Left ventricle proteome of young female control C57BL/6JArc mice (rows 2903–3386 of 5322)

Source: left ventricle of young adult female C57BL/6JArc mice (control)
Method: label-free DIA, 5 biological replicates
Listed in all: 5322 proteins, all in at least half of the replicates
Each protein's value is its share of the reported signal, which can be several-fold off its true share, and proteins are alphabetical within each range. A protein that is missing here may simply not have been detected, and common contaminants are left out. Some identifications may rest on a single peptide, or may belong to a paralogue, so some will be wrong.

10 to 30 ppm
Gene,Description
Abcf2,ATP-binding cassette sub-family F member 2
Abraxas2,BRISC complex subunit Abraxas 2
Acin1,Apoptotic chromatin condensation inducer in the nucleus
Acot11,Acyl-coenzyme A thioesterase 11
Acox3,Peroxisomal acyl-coenzyme A oxidase 3
Acsm5,"Acyl-coenzyme A synthetase ACSM5, mitochondrial"
Adcy6,Adenylate cyclase type 6
Adi1,Acireductone dioxygenase
Agpat1,1-acyl-sn-glycerol-3-phosphate acyltransferase alpha
Agt,Angiotensinogen
Ahctf1,Protein ELYS
Ak5,Adenylate kinase isoenzyme 5
Aldh16a1,Aldehyde dehydrogenase family 16 member A1
Alkbh7,"Alpha-ketoglutarate-dependent dioxygenase alkB homolog 7, mitochondrial"
Alpl,"Alkaline phosphatase, tissue-nonspecific isozyme"
Ap3d1,AP-3 complex subunit delta-1
Apbb1,Amyloid beta precursor protein binding family B member 1
Aplp2,Amyloid beta precursor like protein 2
Arf6,ADP-ribosylation factor 6
Arfgap2,ADP-ribosylation factor GTPase-activating protein 2
Arfgef2,Brefeldin A-inhibited guanine nucleotide-exchange protein 2
Arhgdib,Rho GDP-dissociation inhibitor 2
Arhgef12,Rho guanine nucleotide exchange factor 12
Armt1,Damage-control phosphatase ARMT1
Asap1,"Arf-GAP with SH3 domain, ANK repeat and PH domain-containing protein 1"
Atp13a1,Endoplasmic reticulum transmembrane helix translocase
Atp1b2,Sodium/potassium-transporting ATPase subunit beta-2
Atp6ap1,V-type proton ATPase subunit S1
Atp6v1c1,V-type proton ATPase subunit C 1
Atxn2l,Ataxin-2-like protein
Babam1,BRISC and BRCA1-A complex member 1
Bcap29,B-cell receptor-associated protein 29
Bpifa3,BPI fold-containing family A member 3
Bst2,Bone marrow stromal antigen 2
Cad,Multifunctional protein CAD
Caskin2,Caskin-2
Cbx1,Chromobox protein homolog 1
Ccdc47,PAT complex subunit CCDC47
Ccdc93,Coiled-coil domain-containing protein 93
Cd59a,CD59A glycoprotein
Cd5l,CD5 antigen-like
Cdc42ep4,Cdc42 effector protein 4
Cdk16,Cyclin-dependent kinase 16
Chkb,Choline/ethanolamine kinase
Ciao1,Probable cytosolic iron-sulfur protein assembly protein CIAO1
Cma1,Chymase
Cnn2,Calponin-2
Cnst,Consortin
Col5a1,Collagen alpha-1(V) chain
Commd3,COMM domain-containing protein 3
Copz1,Coatomer subunit zeta-1
Cox10,"Protoheme IX farnesyltransferase, mitochondrial"
Cpsf6,Cleavage and polyadenylation specificity factor subunit 6
Cryl1,Lambda-crystallin homolog
Cryzl1,Quinone oxidoreductase-like protein 1
Csad,Cysteine sulfinic acid decarboxylase
Ctsc,Dipeptidyl peptidase 1
Cyfip1,Cytoplasmic FMR1-interacting protein 1
Cyp26a1,Cytochrome P450 26A1
Cyth1,Cytohesin-1
D17h6s53e,Uncharacterized protein C6orf47 homolog
Dcun1d4,DCN1-like protein 4
Derl2,Derlin-2
Dip2a,Disco-interacting protein 2 homolog A
Dnajb11,DnaJ homolog subfamily B member 11
Dnm3,Dynamin-3
Dpp9,Dipeptidyl peptidase 9
Dynll1,"Dynein light chain 1, cytoplasmic"
Eef1e1,Eukaryotic translation elongation factor 1 epsilon-1
Efemp1,EGF-containing fibulin-like extracellular matrix protein 1
Eif2b4,Translation initiation factor eIF2B subunit delta
Elac2,Zinc phosphodiesterase ELAC protein 2
Emc8,ER membrane protein complex subunit 8
Enah,Protein enabled homolog
Erc1,ELKS/Rab6-interacting/CAST family member 1
Exoc4,Exocyst complex component 4
F10,Coagulation factor X
Fam120c,Constitutive coactivator of PPAR-gamma-like protein 2
Fbxo22,F-box only protein 22
Frmd5,FERM domain-containing protein 5
G3bp2,Ras GTPase-activating protein-binding protein 2
Gar1,H/ACA ribonucleoprotein complex subunit 1
Gbp6,Guanylate-binding protein 6
Gipc1,PDZ domain-containing protein GIPC1
Git1,ARF GTPase-activating protein GIT1
Gna13,Guanine nucleotide-binding protein subunit alpha-13
Gnb3,Guanine nucleotide-binding protein G(I)/G(S)/G(T) subunit beta-3
Gpld1,Phosphatidylinositol-glycan-specific phospholipase D
Gpr180,Integral membrane protein GPR180
H2-Q10,"H-2 class I histocompatibility antigen, Q10 alpha chain"
H2bc21,Histone H2B type 2-E
Hdhd3,Haloacid dehalogenase-like hydrolase domain-containing protein 3
Homer1,Homer protein homolog 1
Hpcal1,Hippocalcin-like protein 1
Hs1bp3,HCLS1-binding protein 3
Hspa1l,Heat shock 70 kDa protein 1-like
Hycc1,Hyccin
Hypk,Huntingtin-interacting protein K
Icam2,Intercellular adhesion molecule 2
Iffo1,Non-homologous end joining factor IFFO1
Ist1,IST1 homolog
Jagn1,Protein jagunal homolog 1
Jchain,Immunoglobulin J chain
Jph1,Junctophilin-1
Kdm6a,Lysine-specific demethylase 6A
Khdrbs3,"KH domain-containing, RNA-binding, signal transduction-associated protein 3"
Lemd2,LEM domain-containing protein 2
Lmf1,Lipase maturation factor 1
M6pr,Cation-dependent mannose-6-phosphate receptor
Man2c1,Alpha-mannosidase 2C1
Metap1,Methionine aminopeptidase 1
Mob1a,MOB kinase activator 1A
Mospd1,Motile sperm domain-containing protein 1
Mrpl20,Large ribosomal subunit protein bL20m
Mrpl42,Large ribosomal subunit protein mL42
Mta2,Metastasis-associated protein MTA2
Mtg1,Mitochondrial ribosome-associated GTPase 1
Mto1,"5-taurinomethyluridine-[tRNA] synthase subunit MTO1, mitochondrial"
Mxra7,Matrix-remodeling-associated protein 7
Mybbp1a,Myb-binding protein 1A
Mycbp,c-Myc-binding protein
Myo1b,Unconventional myosin-Ib
Naa10,N-alpha-acetyltransferase 10
Nek9,Serine/threonine-protein kinase Nek9
Nrbp1,Nuclear receptor-binding protein
Nrm,Nurim
Nrp1,Neuropilin-1
Nudt4,Diphosphoinositol polyphosphate phosphohydrolase 2
Nudt9,"ADP-ribose pyrophosphatase, mitochondrial"
Nup214,Nuclear pore complex protein Nup214
Nup98,Nuclear pore complex protein Nup98-Nup96
Ostc,Oligosaccharyltransferase complex subunit OSTC
P01801,Ig heavy chain V-III region J606
P01878,Ig alpha chain C region
P18528,Ig heavy chain V region 6.96
P4ha1,Prolyl 4-hydroxylase subunit alpha-1
Pabpn1,Polyadenylate-binding protein 2
Pam,Peptidyl-glycine alpha-amidating monooxygenase
Pcmtd1,Protein-L-isoaspartate O-methyltransferase domain-containing protein 1
Pde12,"2',5'-phosphodiesterase 12"
Pde6d,"Retinal rod rhodopsin-sensitive cGMP 3',5'-cyclic phosphodiesterase subunit delta"
Pex7,Peroxisomal targeting signal 2 receptor
Pfkfb1,"6-phosphofructo-2-kinase/fructose-2,6-bisphosphatase 1"
Pgm3,Phosphoacetylglucosamine mutase
Pgs1,"CDP-diacylglycerol--glycerol-3-phosphate 3-phosphatidyltransferase, mitochondrial"
Phykpl,5-phosphohydroxy-L-lysine phospho-lyase
Pi4k2a,Phosphatidylinositol 4-kinase type 2-alpha
Pip4p2,"Type 2 phosphatidylinositol 4,5-bisphosphate 4-phosphatase"
Pisd,"Phosphatidylserine decarboxylase proenzyme, mitochondrial"
Pkp4,Plakophilin-4
Plaat3,Phospholipase A and acyltransferase 3
Plbd1,Phospholipase B-like 1
Plcg1,"1-phosphatidylinositol 4,5-bisphosphate phosphodiesterase gamma-1"
Plekha2,Pleckstrin homology domain-containing family A member 2
Plekhm2,Pleckstrin homology domain-containing family M member 2
Plod1,"Procollagen-lysine,2-oxoglutarate 5-dioxygenase 1"
Polg,DNA polymerase subunit gamma-1
Ppat,Amidophosphoribosyltransferase
Ppm1g,Protein phosphatase 1G
Ppp1cc,Serine/threonine-protein phosphatase PP1-gamma catalytic subunit
Ppp2r3d,Serine/threonine-protein phosphatase 2A regulatory subunit B'' subunit delta
Prkra,Interferon-inducible double-stranded RNA-dependent protein kinase activator A
Psmb8,Proteasome subunit beta type-8
Ptdss2,Phosphatidylserine synthase 2
Ptk2,Focal adhesion kinase 1
Q8C3W1,Uncharacterized protein C1orf198 homolog
Q9CWB7,Glutaredoxin-like protein C5orf63 homolog
Qsox1,Sulfhydryl oxidase 1
Rab22a,Ras-related protein Rab-22A
Rab3c,Ras-related protein Rab-3C
Rab3ip,Rab-3A-interacting protein
Rabep1,Rab GTPase-binding effector protein 1
Rangap1,Ran GTPase-activating protein 1
Rap1gap2,Rap1 GTPase-activating protein 2
Rbfox2,RNA binding protein fox-1 homolog 2
Rela,Transcription factor p65
Rgn,Regucalcin
Ric8a,Chaperone Ric-8A
Rin3,Ras and Rab interactor 3
Rnf14,E3 ubiquitin-protein ligase RNF14
Rpa2,Replication protein A 32 kDa subunit
Rps24,Small ribosomal subunit protein eS24
Rps6ka5,Ribosomal protein S6 kinase alpha-5
Rps6kb1,Ribosomal protein S6 kinase beta-1
Rps6kb2,Ribosomal protein S6 kinase beta-2
Rptor,Regulatory-associated protein of mTOR
S100a16,Protein S100-A16
S100a4,Protein S100-A4
Sart3,"Spliceosome associated factor 3, U4/U6 recycling protein"
Scfd1,Sec1 family domain-containing protein 1
Sdhaf4,"Succinate dehydrogenase assembly factor 4, mitochondrial"
Sephs2,"Selenide, water dikinase 2"
Serpina3m,Serine protease inhibitor A3M
Serpinb1a,Leukocyte elastase inhibitor A
Setd3,Actin-histidine N-methyltransferase
Sgpl1,Sphingosine-1-phosphate lyase 1
Shank3,SH3 and multiple ankyrin repeat domains protein 3
Sirpa,Tyrosine-protein phosphatase non-receptor type substrate 1
Sirt4,"NAD-dependent protein lipoamidase sirtuin-4, mitochondrial"
Slc12a2,Solute carrier family 12 member 2
Slc15a4,Solute carrier family 15 member 4
Slc25a15,Mitochondrial ornithine transporter 1
Slc25a35,Solute carrier family 25 member 35
Slc25a36,Solute carrier family 25 member 36
Smarcc2,SWI/SNF complex subunit SMARCC2
Smc3,Structural maintenance of chromosomes protein 3
Smdt1,"Essential MCU regulator, mitochondrial"
Smpdl3a,Cyclic GMP-AMP phosphodiesterase SMPDL3A
Smtn,Smoothelin
Snap47,Synaptosomal-associated protein 47
Snrpd1,Small nuclear ribonucleoprotein Sm D1
Snrpf,Small nuclear ribonucleoprotein F
Snx6,Sorting nexin-6
Snx9,Sorting nexin-9
Spag7,Sperm-associated antigen 7
Spart,Spartin
Sqstm1,Sequestosome-1
Srp68,Signal recognition particle subunit SRP68
Srpk2,SRSF protein kinase 2
Srpra,Signal recognition particle receptor subunit alpha
Stx8,Syntaxin-8
Sumo1,Small ubiquitin-related modifier 1
Sun1,SUN domain-containing protein 1
Syne2,Nesprin-2
Syngr3,Synaptogyrin-3
Tesc,Calcineurin B homologous protein 3
Thap4,Peroxynitrite isomerase THAP4
Thbs1,Thrombospondin-1
Thumpd1,THUMP domain-containing protein 1
Timm10b,Mitochondrial import inner membrane translocase subunit Tim10 B
Tmem38b,Trimeric intracellular cation channel type B
Tmem88,Transmembrane protein 88
Tnpo3,Transportin-3
Top2b,DNA topoisomerase 2-beta
Trappc2l,Trafficking protein particle complex subunit 2-like protein
Trappc4,Trafficking protein particle complex subunit 4
Trappc5,Trafficking protein particle complex subunit 5
Trappc9,Trafficking protein particle complex subunit 9
Trmt112,Multifunctional methyltransferase subunit TRM112-like protein
Tspan9,Tetraspanin-9
Tstd3,Thiosulfate sulfurtransferase/rhodanese-like domain-containing protein 3
Ttc1,Tetratricopeptide repeat protein 1
Ubac2,Ubiquitin-associated domain-containing protein 2
Ube2b,Ubiquitin-conjugating enzyme E2 B
Ube2f,NEDD8-conjugating enzyme UBE2F
Ublcp1,Ubiquitin-like domain-containing CTD phosphatase 1
Ubxn6,UBX domain-containing protein 6
Usp24,Ubiquitin carboxyl-terminal hydrolase 24
Usp47,Ubiquitin carboxyl-terminal hydrolase 47
Vamp8,Vesicle-associated membrane protein 8
Vbp1,Prefoldin subunit 3
Vipas39,Spermatogenesis-defective protein 39 homolog
Vps13a,Intermembrane lipid transfer protein VPS13A
Wars2,"Tryptophan--tRNA ligase, mitochondrial"
Washc2,WASH complex subunit 2
Xpo7,Exportin-7
Xrcc5,X-ray repair cross-complementing protein 5
Yes1,Tyrosine-protein kinase Yes

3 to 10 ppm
Gene,Description
A1bg,Alpha-1B-glycoprotein
Abcc1,Multidrug resistance-associated protein 1
Abcf3,ATP-binding cassette sub-family F member 3
Abhd12,Lysophosphatidylserine lipase ABHD12
Ablim3,Actin-binding LIM protein 3
Acly,ATP-citrate synthase
Alas1,"5-aminolevulinate synthase, non-specific, mitochondrial"
Alg5,Dolichyl-phosphate beta-glucosyltransferase
Alpk2,Alpha-protein kinase 2
Ankrd28,Serine/threonine-protein phosphatase 6 regulatory ankyrin repeat subunit A
Apaf1,Apoptotic protease-activating factor 1
Apod,Apolipoprotein D
Apom,Apolipoprotein M
Appl2,DCC-interacting protein 13-beta
Arvcf,Splicing regulator ARVCF
Aspscr1,Tether containing UBX domain for GLUT4
Atg9a,Autophagy-related protein 9A
Atp2a3,Sarcoplasmic/endoplasmic reticulum calcium ATPase 3
Atp2b4,Plasma membrane calcium-transporting ATPase 4
Babam2,BRISC and BRCA1-A complex member 2
Baz1b,Tyrosine-protein kinase BAZ1B
Borcs8,BLOC-1-related complex subunit 8
Brcc3dc,Lys-63-specific deubiquitinase BRCC36-like
C5,Complement C5
Capn7,Calpain-7
Carm1,Histone-arginine methyltransferase CARM1
Cbr3,Carbonyl reductase [NADPH] 3
Ccdc9,Coiled-coil domain-containing protein 9
Cd9,CD9 antigen
Cdc34,Ubiquitin-conjugating enzyme E2 R1
Cdc42bpb,Serine/threonine-protein kinase MRCK beta
CEFIP,Cardiac-enriched FHL2-interacting protein
Chd4,Chromodomain-helicase-DNA-binding protein 4
Chtop,Chromatin target of PRMT1 protein
Clec3b,Tetranectin
Commd10,COMM domain-containing protein 10
Copz2,Coatomer subunit zeta-2
Coq2,"4-hydroxybenzoate polyprenyltransferase, mitochondrial"
Corin,Atrial natriuretic peptide-converting enzyme
Cox14,Cytochrome c oxidase assembly protein COX14
Crot,Peroxisomal carnitine O-octanoyltransferase
Csnk1d,Casein kinase I isoform delta
Csnk1e,Casein kinase I isoform epsilon
Cuta,Protein CutA
Daam1,Disheveled-associated activator of morphogenesis 1
Dcaf6,DDB1- and CUL4-associated factor 6
Dcun1d1,DCN1-like protein 1
Dmtn,Dematin
Dnaja1,DnaJ homolog subfamily A member 1
Dnajc1,DnaJ homolog subfamily C member 1
Dnajc7,DnaJ homolog subfamily C member 7
Ecm1,Extracellular matrix protein 1
Efl1,Elongation factor-like GTPase 1
Efnb1,Ephrin-B1
Endod1,Endonuclease domain-containing 1 protein
Enpep,Glutamyl aminopeptidase
Epm2aip1,EPM2A-interacting protein 1
Exosc8,Exosome complex component RRP43
Fam25a,Protein FAM25A
Fasn,Fatty acid synthase
Fcho2,F-BAR domain only protein 2
Fermt3,Fermitin family homolog 3
Fn3krp,Ketosamine-3-kinase
Fuca2,Plasma alpha-L-fucosidase
Gatd1,Glutamine amidotransferase-like class 1 domain-containing protein 1
Gbp2,Guanylate-binding protein 2
Gclc,Glutamate--cysteine ligase catalytic subunit
Gfod1,Glucose-fructose oxidoreductase domain-containing protein 1
Gfus,GDP-L-fucose synthase
Glyr1,Cytokine-like nuclear factor N-PAC
Gne,Bifunctional UDP-N-acetylglucosamine 2-epimerase/N-acetylmannosamine kinase
Golga3,Golgin subfamily A member 3
Gpat3,Glycerol-3-phosphate acyltransferase 3
Gtpbp6,Putative GTP-binding protein 6
H2bc26/H2bu2,Histone H2B type 3-B
H6pd,GDH/6PGL endoplasmic bifunctional protein
Hbs1l,HBS1-like protein
Homer2,Homer protein homolog 2
Hspa12a,Heat shock 70 kDa protein 12A
Il16,Pro-interleukin-16
Il1rap,Interleukin-1 receptor accessory protein
Inpp5d,"Phosphatidylinositol 3,4,5-trisphosphate 5-phosphatase 1"
Irgq,Immunity-related GTPase family Q protein
Itga5,Integrin alpha-5
Itgav,Integrin alpha-V
Itih5,Inter-alpha-trypsin inhibitor heavy chain H5
Klc1,Kinesin light chain 1
Kpna2,Importin subunit alpha-1
Lgmn,Legumain
Lhpp,Phospholysine phosphohistidine inorganic pyrophosphate phosphatase
Lpcat3,Lysophospholipid acyltransferase 5
Lrp1,Prolow-density lipoprotein receptor-related protein 1
Lrrc2,Leucine-rich repeat-containing protein 2
Lrrc8c,Volume-regulated anion channel subunit LRRC8C
Ly6e,Lymphocyte antigen 6E
Magt1,Dolichyl-diphosphooligosaccharide--protein glycosyltransferase subunit MAGT1
Map6,Microtubule-associated protein 6
Mark2,Serine/threonine-protein kinase MARK2
Mbl2,Mannose-binding protein C
Mettl17,"Ribosome assembly protein METTL17, mitochondrial"
Mfap4,Microfibril-associated glycoprotein 4
Mms19,MMS19 nucleotide excision repair protein homolog
Mrm1,"rRNA methyltransferase 1, mitochondrial"
Mrm2,"rRNA methyltransferase 2, mitochondrial"
Mrpl35,Large ribosomal subunit protein bL35m
Mrps18c,Small ribosomal subunit protein bS18m
Mtr,Methionine synthase
Mtus2,Microtubule-associated tumor suppressor candidate 2 homolog
Mup2,Major urinary protein 2
Naa35,"N-alpha-acetyltransferase 35, NatC auxiliary subunit"
Necap1,Adaptin ear-binding coat-associated protein 1
Necap2,Adaptin ear-binding coat-associated protein 2
Ngly1,Peptide-N(4)-(N-acetyl-beta-glucosaminyl)asparagine amidase
Nmi,N-myc-interactor
Nmral1,NmrA-like family domain-containing protein 1
Nsun4,5-cytosine rRNA methyltransferase NSUN4
Nub1,NEDD8 ultimate buster 1
Nudt14,Uridine diphosphate glucose pyrophosphatase NUDT14
Nudt16,U8 snoRNA-decapping enzyme
Nudt18,8-oxo-dGDP phosphatase NUDT18
Odr4,Protein odr-4 homolog
Otud7b,OTU domain-containing protein 7B
Oxr1,Oxidation resistance protein 1
P01723,Ig lambda-1 chain V region
Pald1,Paladin
Pbdc1,Protein PBDC1
Pck2,"Phosphoenolpyruvate carboxykinase [GTP], mitochondrial"
Pdcl3,Phosducin-like protein 3
Pde3a,"cGMP-inhibited 3',5'-cyclic phosphodiesterase 3A"
Pde4a,"3',5'-cyclic-AMP phosphodiesterase 4A"
Pex16,Peroxisomal membrane protein PEX16
Pfas,Phosphoribosylformylglycinamidine synthase
Pik3cb,"Phosphatidylinositol 4,5-bisphosphate 3-kinase catalytic subunit beta isoform"
Pip4k2c,Phosphatidylinositol 5-phosphate 4-kinase type-2 gamma
Pm20d1,N-fatty-acyl-amino acid synthase/hydrolase PM20D1
Pnkp,Bifunctional polynucleotide phosphatase/kinase
Pofut2,GDP-fucose protein O-fucosyltransferase 2
Ppcdc,Phosphopantothenoylcysteine decarboxylase
Ppie,Peptidyl-prolyl cis-trans isomerase E
Ppp6r1,Serine/threonine-protein phosphatase 6 regulatory subunit 1
Ppp6r2,Serine/threonine-protein phosphatase 6 regulatory subunit 2
Prepl,Prolyl endopeptidase-like
Prpf40a,Pre-mRNA-processing factor 40 homolog A
Prpf6,Pre-mRNA-processing factor 6
Prps2,Ribose-phosphate pyrophosphokinase 2
Prss29,Serine protease 29
Prune2,Protein prune homolog 2
Psme3ip1,PSME3-interacting protein
Psmg1,Proteasome assembly chaperone 1
Pspc1,Paraspeckle component 1
Ptbp3,Polypyrimidine tract-binding protein 3
Ptprm,Receptor-type tyrosine-protein phosphatase mu
Q9CRC3,UPF0235 protein C15orf40 homolog
Q9D937,Uncharacterized protein C11orf98 homolog
Rab24,Ras-related protein Rab-24
Rab6b,Ras-related protein Rab-6B
Rabif,Guanine nucleotide exchange factor MSS4
Rbp4,Retinol-binding protein 4
Rbpms2,RNA-binding protein with multiple splicing 2
Rcc1l,RCC1-like G exchanging factor-like protein
Rcn2,Reticulocalbin-2
Rpa1,Replication protein A 70 kDa DNA-binding subunit
Rragc,Ras-related GTP-binding protein C
Rsl1d1,Ribosomal L1 domain-containing protein 1
Sardh,"Sarcosine dehydrogenase, mitochondrial"
Scamp4,Secretory carrier-associated membrane protein 4
Scrib,Protein scribble homolog
Sec61a2,Protein transport protein Sec61 subunit alpha isoform 2
Sec63,Translocation protein SEC63 homolog
Serpina10,Protein Z-dependent protease inhibitor
Sf3a3,Splicing factor 3A subunit 3
Sfxn1,Sideroflexin-1
Shq1,Protein SHQ1 homolog
Siae,Sialate O-acetylesterase
Slc25a24,Mitochondrial adenyl nucleotide antiporter SLC25A24
Slc38a3,Sodium-coupled neutral amino acid transporter 3
Slc3a2,Amino acid transporter heavy chain SLC3A2
Slfn5,Schlafen family member 5
Smarca5,SWI/SNF-related matrix-associated actin-dependent regulator of chromatin subfamily A member 5
Spcs1,Signal peptidase complex subunit 1
Srp14,Signal recognition particle 14 kDa protein
Srrm2,Serine/arginine repetitive matrix protein 2
Srsf6,Serine/arginine-rich splicing factor 6
Stam,Signal transducing adapter molecule 1
Stat5a,Signal transducer and activator of transcription 5A
Stmn1,Stathmin
Stx17,Syntaxin-17
Stx6,Syntaxin-6
Supt16h,FACT complex subunit SPT16
Synj1,Synaptojanin-1
Tafazzin,Tafazzin
Tbce,Tubulin-specific chaperone E
Tcerg1,Transcription elongation regulator 1
Tecpr1,Tectonin beta-propeller repeat-containing protein 1
Tgfbi,Transforming growth factor-beta-induced protein ig-h3
Thnsl2,Threonine synthase-like 2
Tjp2,Tight junction protein 2
Tmem161b,Transmembrane protein 161B
Tmem230,Transmembrane protein 230
Tmem35a,Novel acetylcholine receptor chaperone
Tmem47,Transmembrane protein 47
Trappc1,Trafficking protein particle complex subunit 1
Trappc11,Trafficking protein particle complex subunit 11
Trim47,E3 ubiquitin-protein ligase TRIM47
Ttc39b,Tetratricopeptide repeat protein 39B
Ttc7b,Tetratricopeptide repeat protein 7B
Twsg1,Twisted gastrulation protein homolog 1
Uap1,UDP-N-acetylhexosamine pyrophosphorylase
Uba6,Ubiquitin-like modifier-activating enzyme 6
Ubtf,Nucleolar transcription factor 1
Ufm1,Ubiquitin-fold modifier 1
Ufsp2,Ufm1-specific protease 2
Uqcc3,Ubiquinol-cytochrome-c reductase complex assembly factor 3
Vmp1,Vacuole membrane protein 1
Vps11,Vacuolar protein sorting-associated protein 11 homolog
Vps18,Vacuolar protein sorting-associated protein 18 homolog
Vps35l,VPS35 endosomal protein-sorting factor-like
Vps39,Vam6/Vps39-like protein
Vps45,Vacuolar protein sorting-associated protein 45
Vps4b,Vacuolar protein sorting-associated protein 4B
Vwf,von Willebrand factor
Wdpcp,WD repeat-containing and planar cell polarity effector protein fritz homolog
Wdr37,WD repeat-containing protein 37
Wdr77,Methylosome protein WDR77
Xpo5,Exportin-5
Zfand1,AN1-type zinc finger protein 1